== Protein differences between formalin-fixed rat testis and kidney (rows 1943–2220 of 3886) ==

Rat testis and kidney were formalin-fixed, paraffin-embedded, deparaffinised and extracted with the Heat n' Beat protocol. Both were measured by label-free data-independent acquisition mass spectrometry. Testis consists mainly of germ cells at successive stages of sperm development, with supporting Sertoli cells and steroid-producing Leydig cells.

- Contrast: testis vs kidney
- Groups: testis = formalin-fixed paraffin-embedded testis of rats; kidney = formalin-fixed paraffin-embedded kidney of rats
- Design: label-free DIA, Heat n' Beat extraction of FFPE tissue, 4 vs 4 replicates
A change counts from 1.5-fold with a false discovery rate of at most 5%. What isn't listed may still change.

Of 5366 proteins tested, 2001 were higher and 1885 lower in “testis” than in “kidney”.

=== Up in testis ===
gene,fold,consistent_replicates,q
Klc2,2.8x,4/4,2e-08
Rbm8a,2.8x,4/4,1e-08
Lsm3,2.8x,4/4,6e-07
Ctnnbl1,2.8x,4/4,3e-07
Rnpep,2.8x,4/4,1e-09
Cab39l,2.8x,4/4,8e-07
Ufl1,2.7x,4/4,7e-09
Nap1l4,2.7x,4/4,3e-10
Fxr2,2.7x,4/4,3e-08
Rnf7,2.7x,4/4,6e-09
Eloc,2.7x,4/4,7e-09
Dhx38,2.7x,4/4,0.0004
Psmg2,2.7x,4/4,4e-08
Pelo,2.7x,4/4,6e-09
Supt16h,2.7x,4/4,9e-08
Plrg1,2.7x,4/4,2e-07
Camlg,2.7x,4/4,3e-08
Pdzd8,2.7x,4/4,3e-05
Ptgis,2.7x,4/4,0.0003
Cdk16,2.7x,4/4,2e-06
Cd2bp2,2.7x,4/4,2e-07
Ccs,2.7x,4/4,1e-08
Rab3gap1,2.7x,4/4,1e-07
Larp7,2.7x,4/4,5e-09
Kcmf1,2.7x,4/4,3e-07
Rabepk,2.7x,4/4,2e-05
Rnf2,2.7x,4/4,8e-08
Tmx1,2.7x,4/4,1e-07
Ube2m,2.7x,4/4,3e-10
Mtfr2,2.7x,4/4,6e-07
Zfpl1,2.7x,4/4,1e-07
Poldip3,2.7x,4/4,1e-07
Acin1,2.7x,4/4,3e-10
Ltbp4,2.7x,4/4,3e-07
Mtch2,2.7x,4/4,3e-09
Srrm2,2.7x,4/4,9e-10
Ppp4c,2.7x,4/4,2e-08
Des,2.7x,4/4,1e-08
Pole3,2.7x,4/4,0.01
Pgk2,2.7x,4/4,3e-08
Slc38a10,2.7x,4/4,0.003
Cars1,2.7x,4/4,2e-09
Dcaf5,2.7x,4/4,0.0001
Rbm28,2.7x,4/4,8e-06
Ahdc1,2.7x,4/4,3e-05
Ubr7,2.6x,4/4,1e-05
Mfn1,2.6x,4/4,3e-06
Slc4a1ap,2.6x,4/4,2e-06
Enah,2.6x,4/4,2e-08
Cdk5rap3,2.6x,4/4,9e-09
Pacs1,2.6x,4/4,5e-09
Cad,2.6x,4/4,5e-10
Elavl1,2.6x,4/4,3e-09
Api5,2.6x,4/4,1e-09
Fkbp4,2.6x,4/4,4e-10
Sarnp,2.6x,4/4,4e-09
Ddx42,2.6x,4/4,4e-09
Kars1,2.6x,4/4,4e-10
Gda,2.6x,4/4,5e-06
Dnah1,2.6x,4/4,5e-07
Acaca,2.6x,4/4,2e-08
Xrcc1,2.6x,4/4,1e-06
Prkar1a,2.6x,4/4,2e-09
Exosc1,2.6x,4/4,8e-06
Upf2,2.6x,4/4,1e-06
Tnik,2.6x,4/4,8e-06
Nudcd3,2.6x,4/4,8e-08
Ehbp1l1,2.6x,4/4,0.0003
Znrd2,2.6x,4/4,2e-09
Tfrc,2.6x,4/4,2e-08
Dnajc2,2.6x,4/4,1e-08
Ppp6r2,2.6x,4/4,7e-06
Samd4a,2.6x,4/4,0.0001
Gtf2f2,2.6x,4/4,1e-05
Tiprl,2.6x,4/4,4e-09
Scfd1,2.6x,4/4,2e-08
Cse1l,2.6x,4/4,5e-10
Akap4,2.6x,4/4,0.0001
Exosc7,2.6x,4/4,1e-05
Ppil1,2.6x,4/4,1e-07
Fryl,2.6x,4/4,0.01
Rmnd5a,2.5x,4/4,1e-05
Usp47,2.5x,4/4,8e-09
Snrpe,2.5x,4/4,4e-08
Tubb4b,2.5x,4/4,1e-09
Cpsf7,2.5x,4/4,1e-09
Thrap3,2.5x,4/4,4e-08
Ddx39b,2.5x,4/4,8e-09
Qsox2,2.5x,4/4,8e-07
Nup188,2.5x,4/4,2e-06
Wipi2,2.5x,4/4,3e-07
Golga3-ps1,2.5x,4/4,2e-07
Wdr18,2.5x,4/4,1e-05
Fcsk,2.5x,4/4,2e-07
Nelfe,2.5x,4/4,4e-06
Eif1b,2.5x,4/4,1e-05
Dynll2,2.5x,4/4,6e-09
Mcm6,2.5x,4/4,1e-07
Dhx36,2.5x,4/4,9e-08
Faf2,2.5x,4/4,2e-08
Fbxo21,2.5x,4/4,3e-06
Fyco1,2.5x,4/4,4e-08
Snrpd1,2.5x,4/4,1e-07
Pan2,2.5x,4/4,0.0005
Smc4,2.5x,4/4,6e-07
Ints4,2.5x,4/4,0.0003
Srsf7,2.5x,4/4,2e-06
Hook2,2.5x,4/4,9e-06
Snrpa,2.5x,4/4,1e-07
Naa30,2.5x,4/4,0.0003
Mpi,2.5x,4/4,5e-08
Plbd1,2.5x,4/4,5e-07
Tox4,2.5x,4/4,7e-05
Snrpc,2.5x,4/4,2e-07
Calr,2.5x,4/4,6e-09
Pbdc1,2.5x,4/4,5e-09
Pfas,2.5x,4/4,7e-10
Prpf40b,2.5x,4/4,2e-06
Rab4b,2.5x,4/4,4e-09
Snrpg,2.5x,4/4,3e-07
Pcnt,2.5x,4/4,0.001
Ltn1,2.5x,4/4,0.003
Prps1,2.5x,4/4,3e-09
Mcm5,2.5x,4/4,1e-06
Pnkp,2.5x,4/4,6e-09
Txndc12,2.5x,4/4,8e-09
Hnrnpf,2.5x,4/4,8e-10
Msh2,2.5x,4/4,7e-07
C1h11orf58,2.5x,4/4,0.0001
Snrpd2,2.5x,4/4,1e-08
Golga1,2.5x,4/4,6e-07
Cdc5l,2.5x,4/4,2e-07
Spag7,2.5x,4/4,2e-06
Ddx23,2.5x,4/4,2e-06
Hk2,2.5x,4/4,0.002
Lsm6,2.5x,4/4,1e-05
Enoph1,2.5x,4/4,7e-08
Clk3,2.5x,4/4,0.0005
Mcm2,2.5x,4/4,1e-06

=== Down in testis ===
gene,fold,consistent_replicates,q
Dld,3.4x,4/4,1e-10
Nav2,3.4x,2/2,0.0001
Pnkd,3.4x,4/4,3e-06
Fscn1,3.4x,4/4,6e-07
Lama1,3.4x,4/4,3e-09
Ndufb7,3.4x,4/4,2e-07
Dpep1,3.4x,4/4,2e-09
Ocln,3.4x,4/4,6e-06
Rbpms2,3.4x,3/3,4e-06
Uqcrc1,3.4x,4/4,5e-09
Comtd1,3.4x,4/4,5e-08
Selenoo,3.4x,4/4,1e-08
Wdr91,3.4x,4/4,4e-08
Tfam,3.4x,4/4,6e-09
Idh3B,3.4x,4/4,8e-09
Uqcrc2,3.4x,4/4,2e-08
Acot13,3.4x,4/4,5e-09
Myo5a,3.4x,4/4,1e-06
Swap70,3.4x,4/4,4e-07
Mgll,3.4x,4/4,4e-09
Sacm1l,3.4x,4/4,6e-10
Cdh16,3.3x,2/2,0.003
Ctss,3.3x,4/4,2e-07
Cnn2,3.3x,4/4,1e-08
Adam10,3.3x,4/4,1e-07
Olfml3,3.3x,4/4,9e-08
Pdlim5,3.3x,4/4,2e-08
ENSRNOG00000069456,3.3x,4/4,1e-06
Tex264,3.3x,4/4,3e-09
Mecp2,3.3x,4/4,3e-09
Tgfbi,3.3x,4/4,2e-10
Mrpl17,3.3x,4/4,0.0001
Commd5,3.3x,4/4,2e-08
Hycc2,3.3x,2/2,3e-05
Folh1,3.3x,4/4,1e-06
Manba,3.3x,4/4,8e-10
B2m,3.3x,4/4,2e-07
Cdipt,3.3x,2/2,1e-05
P33monox,3.3x,2/2,8e-05
ENSRNOG00000065518,3.3x,4/4,1e-09
Igfbp7,3.3x,4/4,2e-07
Acot4,3.3x,2/2,4e-06
Anxa3,3.3x,4/4,1e-09
Mvp,3.3x,4/4,4e-10
Atp5me,3.2x,4/4,3e-08
Esam,3.2x,4/4,1e-07
Cstb,3.2x,4/4,1e-08
Timm21,3.2x,4/4,8e-07
Grsf1,3.2x,4/4,4e-08
Qdpr,3.2x,4/4,4e-10
Gc,3.2x,4/4,5e-08
Amdhd2,3.2x,4/4,3e-09
Dguok,3.2x,4/4,9e-08
Trabd,3.2x,2/2,0.0004
Igtp,3.2x,4/4,3e-09
Alpl,3.2x,4/4,6e-09
Ctnnd1,3.2x,4/4,2e-09
Hibadh,3.2x,4/4,8e-10
Acp2,3.2x,4/4,4e-07
Ppm1f,3.2x,4/4,1e-05
Arpin,3.2x,3/3,1e-07
Slc12a7,3.2x,3/3,2e-06
Hsd17b4,3.2x,4/4,2e-08
Pgghg,3.2x,3/3,0.002
Papss1,3.2x,4/4,2e-07
Tmtc3,3.2x,4/4,1e-05
Acsf2,3.2x,4/4,5e-09
Cars2,3.2x,4/4,2e-08
Trim3,3.2x,4/4,2e-08
Ap2a2,3.2x,4/4,1e-10
Mbnl1,3.2x,4/4,1e-06
Jup,3.1x,4/4,8e-09
Stx6,3.1x,4/4,1e-07
Lrrfip1,3.1x,2/2,2e-05
Pgm3,3.1x,4/4,4e-09
Lamc1,3.1x,4/4,7e-09
AABR07025010.1,3.1x,4/4,1e-08
Eno1,3.1x,4/4,1e-10
Hebp1,3.1x,4/4,2e-08
Nucks1,3.1x,4/4,3e-07
Clta,3.1x,4/4,1e-10
Aebp1,3.1x,4/4,9e-07
Septin6,3.1x,2/2,0.002
Gapdhl6,3.1x,4/4,2e-08
Plgrkt,3.1x,2/2,1e-05
Snx9,3.1x,4/4,2e-08
Col18a1,3.1x,4/4,1e-10
Txnrd1,3.1x,4/4,1e-09
Lims1,3.1x,4/4,1e-05
Lonp1,3.1x,4/4,4e-08
Idh3a,3.1x,4/4,2e-09
Brcc3,3.1x,4/4,3e-07
Apoe,3.1x,4/4,2e-09
Hs1bp3,3.1x,4/4,0.0002
Nr3c1,3.1x,3/3,8e-05
Trip10,3.1x,4/4,2e-07
Fgb,3.1x,4/4,1e-07
Niban2,3.1x,4/4,4e-07
Fgg,3.1x,4/4,1e-07
Eno3,3x,4/4,5e-10
Myo6,3x,4/4,2e-10
Asl,3x,4/4,8e-10
ENSRNOG00000068792,3x,4/4,3e-06
Lactb,3x,4/4,3e-08
LOC134480898,3x,4/4,5e-09
Uqcrb,3x,4/4,1e-06
Nid1,3x,4/4,4e-10
Snx5,3x,4/4,8e-10
Zmat2,3x,4/4,2e-05
Btd,3x,4/4,5e-08
Slc25a51,3x,4/4,2e-05
Stat6,3x,2/2,6e-05
Clic2,3x,4/4,6e-05
Sgsh,3x,4/4,1e-07
Fga,3x,4/4,7e-09
Wars2,3x,4/4,8e-07
Glmp,3x,4/4,2e-05
Etfdh,3x,4/4,6e-09
Lonp2,3x,4/4,5e-06
Nhlrc3,3x,4/4,3e-08
Cpped1,2.9x,4/4,5e-10
Cdh13,2.9x,4/4,3e-06
Gapdh-ps17,2.9x,4/4,3e-07
Slc16a7,2.9x,4/4,4e-06
Hsph1,2.9x,4/4,6e-10
Gsn,2.9x,4/4,3e-10
Pitpnb,2.9x,4/4,4e-08
ENSRNOG00000066901,2.9x,4/4,3e-09
Atp5mk,2.9x,4/4,1e-07
Adi1,2.9x,4/4,1e-07
Prkag1,2.9x,4/4,2e-05
Sgpp1,2.9x,4/4,4e-07
Atp6v1f,2.9x,4/4,5e-08
Tmx2,2.9x,4/4,1e-07
Ppa2,2.9x,3/3,4e-07
Trim21,2.9x,4/4,3e-07
Atp5mg,2.9x,4/4,4e-07
Nptn,2.9x,4/4,2e-08
Plxnb2,2.9x,4/4,2e-07